== Caenorhabditis elegans snb-1 Synaptobrevin-1 ==

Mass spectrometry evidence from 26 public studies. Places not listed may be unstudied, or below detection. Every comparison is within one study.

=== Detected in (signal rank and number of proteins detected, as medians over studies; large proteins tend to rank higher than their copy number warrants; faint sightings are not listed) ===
L4 larva	#840 of 6000 (1 study)
dauer larva	#840 of 3100 (1 study)
whole organism	#1000 of 4100 (6 studies, 490 to 2300)
larva	#900 of 3300 (1 study)
whole body	#1100 of 5100 (7 studies, 790 to 3800)
whole worm	#690 of 1400 (1 study)
young adult	#1700 of 5400 (1 study)
adult worm	#1100 of 1900 (1 study)
gravid adult	#1600 of 3400 (1 study)
gonad	#1500 of 2700 (1 study)
whole animal	#2000 of 4700 (4 studies, 1400 to 3400)
intestine	#1500 of 2200 (1 study)

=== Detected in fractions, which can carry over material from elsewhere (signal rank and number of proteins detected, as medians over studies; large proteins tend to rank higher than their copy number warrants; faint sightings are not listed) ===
L4 larva, mitochondria	#460 of 5900 (1 study)
whole-animal lysate, insoluble fraction	#620 of 2700 (1 study)
whole animal, polysomes	#810 of 2900 (1 study)
whole-animal lysate, soluble fraction	#1200 of 4000 (1 study)

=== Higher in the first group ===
adult day 10 vs adult day 1 — single whole adult Caenorhabditis elegans worms — 2.7x (n=10)
adult day 5 vs adult day 1 — single whole adult Caenorhabditis elegans worms — 2.4x (n=11)

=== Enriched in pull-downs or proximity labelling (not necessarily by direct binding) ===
GCN-1 pull-down vs N2 control — GFP-Trap pull-downs from Caenorhabditis elegans — 2.9x (n=3)
SUTU-7::TurboID pull-down in maco-1 mutant vs SEC-61.B TurboID control — streptavidin pull-downs of biotinylated proteins from whole L4/young adult Caenorhabditis elegans MP3 strain — 2.2x (n=3)

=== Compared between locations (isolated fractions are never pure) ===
gonad vs intestine, single-worm tissue — Caenorhabditis elegans — 2.3x lower (n=6)

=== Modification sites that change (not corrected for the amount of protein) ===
K44 ubiquitination (diGly remnant on lysine) (O02495): rpn-6 RNAi vs empty-vector RNAi — whole day-5 adult Caenorhabditis elegans worms — 3.9x lower (n=3)